## NDUFB7 (NADH dehydrogenase [ubiquinone] 1 beta subcomplex subunit 7) in Felis catus

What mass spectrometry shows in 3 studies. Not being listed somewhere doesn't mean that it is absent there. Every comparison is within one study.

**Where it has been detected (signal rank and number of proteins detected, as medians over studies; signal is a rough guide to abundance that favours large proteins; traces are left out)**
- heart — no. 240 of 530 (1 study)
- oocytes — no. 1400 of 3200 (1 study)
- renal cortex — no. 1300 of 2600 (1 study)